Guanylate kinase (GUK1), Homo sapiens [Q16774] (entries 1 to 252 of 756)

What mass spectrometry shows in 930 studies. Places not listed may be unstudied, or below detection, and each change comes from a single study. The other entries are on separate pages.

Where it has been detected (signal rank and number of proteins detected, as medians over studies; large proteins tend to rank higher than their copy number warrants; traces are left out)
- neural retina: no. 87 of 810 (1 study)
- retina: no. 240 of 4100 (2 studies, 160 to 320)
- motor cortex: no. 360 of 3000 (1 study)
- imBMEP-A cells: no. 390 of 3500 (1 study)
- hepatic progenitor cells: no. 520 of 3400 (1 study)
- hepatocyte-like cells: no. 540 of 3300 (1 study)
- prostate cancer organoids: no. 810 of 7100 (1 study)
- cultured adipocytes: no. 790 of 6000 (1 study)
- Merkel cell carcinoma xenograft tumor (Homo sapiens with Mus musculus): no. 1200 of 11000 (1 study)
- organotypic epidermis: no. 940 of 6700 (1 study)
- MDA-MB-415 cells: no. 810 of 4000 (1 study)
- brainstem: no. 820 of 4000 (1 study)
- hippocampal graft (Homo sapiens with Mus musculus): no. 1100 of 7600 (1 study)
- amygdala: no. 540 of 1700 (1 study)
- medulloblastoma tumor: no. 1200 of 8300 (1 study)
- red blood cells: no. 380 of 800 (4 studies, 290 to 480)
- dentate gyrus: no. 970 of 4900 (1 study)
- white matter: no. 840 of 3600 (3 studies, 540 to 2200)
- MD55A3 cells: no. 1200 of 7700 (1 study)
- CA1 region of hippocampus: no. 1000 of 5300 (1 study)
- entorhinal cortex: no. 1000 of 4800 (1 study)
- temporal cortex: no. 1000 of 4800 (2 studies, 880 to 1200)
- middle temporal gyrus: no. 870 of 3200 (1 study)
- olfactory bulb: no. 880 of 3000 (2 studies, 880 to 890)
- sensorimotor cortex: no. 920 of 3200 (1 study)
- H460 cells: no. 1300 of 6500 (1 study)
- iPSC-derived midbrain dopaminergic neurons: no. 1400 of 6800 (2 studies, 1300 to 1400)
- QBI-293 cells: no. 1400 of 7000 (1 study)
- H4 cells: no. 1200 of 5100 (1 study)
- brain: no. 1200 of 4700 (5 studies, 940 to 1400)
- bronchial epithelial cells (Homo sapiens with Severe acute respiratory syndrome coronavirus 2): no. 1300 of 5400 (1 study)
- SK-N-BE(2)-C cells: no. 1200 of 4700 (1 study)
- cardiac fibroblasts: no. 990 of 3200 (2 studies, 860 to 1100)
- induced hepatocytes: no. 1300 of 5900 (1 study)
- SK-MEL-28 cells: no. 1800 of 11000 (1 study)
- medulloblastoma: no. 1600 of 7700 (2 studies, 1200 to 2000)
- carotid artery: no. 830 of 2200 (1 study)
- intestinal organoid monolayers (Homo sapiens with microbial community): no. 1400 of 6300 (1 study)
- aortic valve: no. 1100 of 3800 (1 study)
- pelvis bone marrow: no. 1300 of 5500 (1 study)
- memory T cells: no. 1400 of 5500 (1 study)
- limbal epithelial stem cells: no. 1200 of 4100 (1 study)
- neurons: no. 1400 of 5800 (1 study)
- bronchial epithelial cells (Homo sapiens with Severe acute respiratory syndrome-related coronavirus): no. 1400 of 5400 (1 study)
- cardiac organoids: no. 1400 of 5200 (2 studies, 750 to 2000)
- synovial membrane: no. 1600 of 7000 (1 study)
- TT cells: no. 1700 of 8100 (1 study)
- reticulocytes: no. 650 of 1200 (1 study)
- MDA-MB-436 cells: no. 780 of 1600 (1 study)
- iPSC-derived dopaminergic neurons: no. 1800 of 8800 (1 study)
- patient-derived glioblastoma cells: no. 1200 of 4100 (1 study)
- HK-2 cells: no. 1300 of 4600 (2 studies, 1300 to 1400)
- pancreatic ductal adenocarcinoma xenograft (Homo sapiens with Mus musculus): no. 1000 of 2800 (1 study)
- epidermal keratinocytes: no. 990 of 2600 (2 studies, 800 to 1200)
- dermal interstitial fluid: no. 700 of 1300 (1 study)
- differentiated neurons: no. 1100 of 3200 (1 study)
- mammary epithelial and breast cancer cell lines: no. 1300 of 4300 (1 study)
- internal thoracic artery endothelial cells: no. 1100 of 3000 (1 study)
- myospheres: no. 990 of 2500 (1 study)
- lymphoma cell lines: no. 1900 of 9100 (1 study)
- SNU-387 cells: no. 1600 of 6300 (2 studies, 1100 to 2100)
- prefrontal cortex: no. 1900 of 8500 (1 study)
- hippocampus: no. 1300 of 4100 (4 studies, 900 to 1500)
- GP2d cells: no. 1600 of 6200 (1 study)
- NCI-H660 cells: no. 2000 of 9500 (1 study)
- telencephalic organoids: no. 1600 of 5900 (1 study)
- epidermis: no. 980 of 2200 (2 studies, 780 to 1200)
- myoblasts (Homo sapiens with Zika virus): no. 1200 of 3300 (1 study)
- myoblasts: no. 1200 of 3400 (1 study)
- coronary artery endothelial cells: no. 1300 of 3900 (4 studies, 1000 to 2300)
- vertebra bone marrow: no. 1500 of 5400 (1 study)
- iPSC-derived astrocytes (Homo sapiens with JC polyomavirus): no. 1800 of 7600 (1 study)
- double-positive cells: no. 1600 of 5800 (1 study)
- pericytes (Homo sapiens with Severe acute respiratory syndrome coronavirus 2): no. 1700 of 6500 (1 study)
- naive T cells: no. 1500 of 5400 (1 study)
- occipital cortex: no. 1300 of 3800 (1 study)
- PC-3 cells: no. 1700 of 6400 (9 studies, middle half 1300 to 1800)
- brainstem organoids: no. 1200 of 3000 (1 study)
- RPMI-8226 cells: no. 1700 of 6200 (2 studies, 1100 to 2300)
- ovarian tumor: no. 1900 of 7300 (3 studies, 1800 to 2200)
- IMR-90 cells: no. 1900 of 7500 (1 study)
- 22Rv1 cells: no. 1600 of 5600 (6 studies, 700 to 3700)
- COR-L24 cells: no. 2000 of 8500 (1 study)
- skin organoid epidermis: no. 1800 of 7100 (1 study)
- cerebellum: no. 1300 of 3700 (5 studies, 880 to 1800)
- premotor cortex: no. 1300 of 3700 (1 study)
- LS180 cells: no. 2300 of 11000 (1 study)
- pancreatic tumor: no. 1900 of 7600 (3 studies, 1600 to 3900)
- aortic smooth muscle cells: no. 1600 of 5300 (1 study)
- Hs 766T cells: no. 1100 of 2400 (2 studies, 910 to 1300)
- HMEC-1 cells: no. 1300 of 3300 (1 study)
- substantia nigra: no. 1600 of 4800 (3 studies, 820 to 1600)
- T-REx-293 cells: no. 2100 of 8900 (1 study)
- skull bone marrow: no. 1500 of 4300 (1 study)
- mobilized peripheral blood CD34+ cells: no. 2100 of 8300 (1 study)
- cerebral cortex: no. 1700 of 5500 (5 studies, 570 to 2400)
- induced neurons: no. 1700 of 5900 (5 studies, 1600 to 2300)
- subcutaneous adipose tissue: no. 1400 of 3900 (3 studies, 1100 to 1700)
- BT-474 cells: no. 1800 of 6100 (3 studies, 1200 to 2100)
- HMy2.C1R cells: no. 2000 of 7700 (1 study)
- alveolar type 2 epithelial cells: no. 1200 of 2600 (1 study)
- infrarenal aorta: no. 1100 of 2300 (1 study)
- high-grade glioma: no. 1400 of 3500 (2 studies, 1200 to 1500)
- midbrain organoids: no. 1500 of 4400 (2 studies, 1200 to 1900)
- synovial fibroblasts: no. 1500 of 4100 (2 studies, 1400 to 1500)
- bone marrow plasma cells: no. 1600 of 4900 (2 studies, 1500 to 1800)
- brown adipocytes: no. 1300 of 3100 (1 study)
- dermal lymphatic endothelial cells: no. 1600 of 4600 (1 study)
- kidney tubular epithelial cells: no. 2200 of 9200 (1 study)
- SGBS preadipocytes: no. 1200 of 2600 (1 study)
- monocyte-derived mature dendritic cells (Homo sapiens with Human alphaherpesvirus 1): no. 1500 of 3900 (1 study)
- stratum corneum: no. 1400 of 3500 (1 study)
- pericytes (Homo sapiens with Human immunodeficiency virus 1 with Severe acute respiratory syndrome coronavirus 2): no. 1900 of 6500 (1 study)
- GSC456 glioblastoma stem cells: no. 2000 of 7000 (1 study)
- KMS-34 cells: no. 1600 of 4700 (1 study)
- pheochromocytoma cells: no. 1400 of 3600 (1 study)
- leukemic stem/progenitor cells: no. 2100 of 7800 (1 study)
- SaOS-2 cells: no. 2000 of 7000 (1 study)
- choroid plexus organoids: no. 1900 of 6300 (1 study)
- articular chondrocytes: no. 2000 of 7200 (1 study)
- HEK293A cells: no. 1600 of 4400 (1 study)
- meningioma: no. 1100 of 2100 (1 study)
- SK-N-BE(2) cells: no. 2000 of 6600 (2 studies, 1200 to 2700)
- OPM-2 cells: no. 2200 of 8100 (1 study)
- pericytes: no. 2000 of 6500 (1 study)
- cortical organoids: no. 1700 of 4900 (4 studies, 720 to 2300)
- keratinocytes: no. 1600 of 4200 (5 studies, 930 to 2200)
- glioblastoma cells: no. 2000 of 6400 (5 studies, 1100 to 3500)
- neuroblastoma cells: no. 1300 of 2700 (2 studies, 880 to 1700)
- KARPAS-45 cells: no. 1400 of 3400 (1 study)
- skeletal muscle myotubes: no. 1400 of 3400 (2 studies, 1400 to 1500)
- perirhinal cortex: no. 1700 of 4900 (1 study)
- cholangiocytes: no. 2100 of 7500 (1 study)
- MM.1S cells: no. 1900 of 5600 (8 studies, middle half 1500 to 2700)
- hTERT RPE-1 cells: no. 2100 of 7100 (3 studies, 1700 to 4100)
- SW1463 cells: no. 2300 of 8600 (1 study)
- glioblastoma tumor: no. 1400 of 3100 (1 study)
- BE(2)-C cells: no. 2200 of 7400 (1 study)
- mural thrombus: no. 1000 of 1700 (1 study)
- microglia: no. 2200 of 7200 (1 study)
- melanoma tumor: no. 1300 of 2700 (1 study)
- peripheral blood mononuclear cells: no. 2000 of 6500 (2 studies, 1300 to 2700)
- HD-MB03 cells: no. 1700 of 4300 (2 studies, 1400 to 1900)
- iPSC-derived astrocytes: no. 2100 of 6800 (4 studies, 1000 to 2200)
- iPSC-derived neurons: no. 2100 of 6900 (5 studies, 1500 to 5500)
- temporal lobe: no. 1600 of 3800 (1 study)
- trophectoderm-like cells: no. 2400 of 8600 (1 study)
- mature monocyte-derived dendritic cells (Homo sapiens with human herpesvirus 2): no. 1600 of 3800 (1 study)
- liver spheroids: no. 2000 of 5900 (1 study)
- cortical neurons: no. 1200 of 2200 (1 study)
- MCF10A cells: no. 1700 of 4500 (10 studies, middle half 1500 to 2400)
- skin fibroblasts: no. 1700 of 4100 (6 studies, 1400 to 2800)
- lung microvascular endothelial cells: no. 1800 of 4600 (1 study)
- VL-17A cells: no. 2000 of 6100 (1 study)
- SEM cells: no. 2300 of 8100 (1 study)
- liver endothelial cells: no. 2400 of 8400 (1 study)
- mesenchymal stem cells: no. 2100 of 6300 (3 studies, 1100 to 2800)
- thymus: no. 1400 of 3100 (1 study)
- lung: no. 1900 of 5300 (6 studies, 1500 to 2900)
- melanoma: no. 2200 of 7300 (3 studies, 2100 to 2700)
- MOLM-13 cells: no. 2100 of 6600 (2 studies, 1200 to 3000)
- Jurkat cells: no. 2000 of 6000 (16 studies, middle half 1500 to 2500)
- AsPC-1 cells: no. 1700 of 4000 (3 studies, 1300 to 3100)
- BEAS-2B cells: no. 1900 of 5100 (2 studies, 1500 to 2300)
- placenta barrier model: no. 2200 of 7000 (1 study)
- bronchial epithelial cells: no. 1800 of 4600 (2 studies, 1500 to 2100)
- paraganglioma: no. 1600 of 3500 (1 study)
- mammary xenograft tumor (Homo sapiens with Mus musculus): no. 2400 of 8100 (1 study)
- MEG-01 cells: no. 2300 of 7300 (2 studies, 1600 to 2900)
- induced regulatory T cells: no. 1600 of 3500 (1 study)
- MFM223 and MDA-MB-231 cells: no. 2200 of 6900 (1 study)
- valve interstitial cells: no. 2300 of 7600 (1 study)
- diffuse intrinsic pontine glioma cells: no. 1400 of 2600 (1 study)
- glioblastoma primary cells: no. 1500 of 3200 (1 study)
- kidney: no. 1800 of 4500 (3 studies, 1700 to 3500)
- HT-29 cells: no. 2500 of 8300 (4 studies, 2300 to 5000)
- bone marrow mesenchymal stromal cells: no. 1900 of 4800 (2 studies, 1600 to 2200)
- dermal fibroblasts: no. 2100 of 5700 (7 studies, 1400 to 3300)
- parietal cortex: no. 1700 of 3700 (1 study)
- BT-549 cells: no. 2300 of 7000 (3 studies, 2200 to 2300)
- activated CD4+ T cells: no. 1600 of 3400 (1 study)
- JHOC-5 cells: no. 2300 of 6900 (2 studies, 1800 to 2800)
- Ewing sarcoma cells: no. 2400 of 7300 (1 study)
- HK-2 cells (Homo sapiens with Severe acute respiratory syndrome coronavirus 2): no. 1800 of 4300 (1 study)
- bone marrow stromal stem cells: no. 1700 of 3700 (1 study)
- skin tumor: no. 2200 of 6500 (1 study)
- OVCAR-8 cells: no. 2200 of 6300 (2 studies, 1200 to 3200)
- soleus muscle: no. 1900 of 4700 (2 studies)
- 2-cell embryo: no. 2200 of 6100 (1 study)
- MelJuSo cells: no. 2300 of 6700 (1 study)
- right ventricle myocardium: no. 1400 of 2600 (1 study)
- cancer-associated fibroblasts: no. 2300 of 6700 (2 studies, 2200 to 2400)
- prostate cancer cells: no. 2800 of 9600 (1 study)
- HFFF2 cells: no. 2300 of 6700 (1 study)
- temporal artery: no. 1800 of 4200 (1 study)
- intestinal epithelial cell monolayers: no. 2100 of 5500 (1 study)
- iPSC-derived retinal pigment epithelium: no. 2500 of 7600 (1 study)
- carotid atherosclerotic plaque: no. 1900 of 4400 (1 study)
- MKL-1 cells (Homo sapiens with Merkel cell polyomavirus): no. 1800 of 3900 (1 study)
- SCaBER cells: no. 2100 of 5400 (1 study)
- PANC-1 and stellate cell co-culture: no. 1300 of 2200 (1 study)
- HepaRG cells: no. 1300 of 2200 (2 studies, 1100 to 1600)
- T cells: no. 1800 of 3700 (5 studies, 940 to 2200)
- LUHMES cells: no. 2000 of 4700 (2 studies, 1800 to 2100)
- kidney tubulointerstitium: no. 2400 of 6800 (1 study)
- blood outgrowth endothelial cells: no. 2600 of 8300 (1 study)
- SH-SY5Y cells: no. 2500 of 7300 (14 studies, middle half 2000 to 3000)
- DLD-1 cells: no. 2200 of 5600 (6 studies, 1600 to 3000)
- cardiac endothelial cells: no. 2600 of 8400 (1 study)
- skin: no. 1900 of 4200 (6 studies, 440 to 2400)
- umbilical vein endothelial cells: no. 2200 of 5900 (3 studies, 1500 to 2300)
- HaCaT cells: no. 2200 of 5800 (5 studies, 1500 to 3300)
- dental pulp stem cells: no. 1900 of 4400 (1 study)
- bone marrow mesenchymal progenitor cells: no. 1700 of 3500 (1 study)
- THP-1 macrophages: no. 2000 of 4800 (7 studies, 1200 to 3700)
- LP-1 cells: no. 2600 of 8100 (1 study)
- lentoid bodies: no. 2700 of 8700 (1 study)
- OVSAHO cells: no. 2100 of 5000 (1 study)
- WaGa cells (Homo sapiens with Merkel cell polyomavirus): no. 1900 of 4200 (1 study)
- germinal vesicle oocytes: no. 2300 of 6000 (1 study)
- oral squamous cell carcinoma: no. 2000 of 4600 (1 study)
- dermal microvascular endothelial cells: no. 2400 of 6700 (2 studies, 1200 to 3600)
- jejunal enterocytes: no. 2300 of 6200 (1 study)
- HEK293 cells: no. 2400 of 6800 (35 studies, middle half 2000 to 3600)
- KURAMOCHI cells: no. 2100 of 5100 (1 study)
- iPSC-derived cortical neurons: no. 2200 of 5500 (2 studies, 1900 to 2500)
- ALL-SIL cells: no. 1700 of 3300 (1 study)
- jejunal mucosa: no. 2400 of 6400 (1 study)
- H441 cells: no. 2600 of 7700 (2 studies, 2500 to 2700)
- olfactory mucosa: no. 1700 of 3300 (1 study)
- KM12C cells: no. 2500 of 6800 (1 study)
- SUIT-2 cells: no. 1500 of 2500 (1 study)
- Ishikawa cells: no. 2500 of 6800 (1 study)
- H1299 cells: no. 2300 of 5700 (2 studies, 1800 to 2700)
- AGS cells: no. 2200 of 5300 (3 studies, 1600 to 2300)
- aortic endothelial cells: no. 2400 of 6100 (2 studies, 1600 to 3100)
- EBC-1 cells: no. 2100 of 5000 (2 studies, 1600 to 2600)
- rectal cancer: no. 1900 of 4000 (1 study)
- KGN cells: no. 2000 of 4600 (2 studies, 1800 to 2300)
- skull: no. 2200 of 5100 (1 study)
- neuroepithelial stem cells: no. 1700 of 3200 (1 study)
- myotubes: no. 2100 of 4800 (1 study)
- heart: no. 2000 of 4200 (3 studies, 1100 to 2500)
- jejunal enteroids: no. 2500 of 6700 (1 study)
- Purkinje cells: no. 1800 of 3400 (1 study)
- UPMD2 cells: no. 1700 of 3200 (1 study)
- colorectal tumor: no. 2200 of 5100 (4 studies, 1800 to 2700)
- breast tumor: no. 2100 of 4700 (4 studies, 1600 to 3200)
- bronchoalveolar lavage fluid: no. 1700 of 3200 (2 studies, 940 to 2500)
- MV4-11 cells: no. 2600 of 7400 (3 studies, 2300 to 4000)
- NT2 cells: no. 2400 of 6100 (2 studies, 1200 to 3600)
- QH cells: no. 1800 of 3500 (1 study)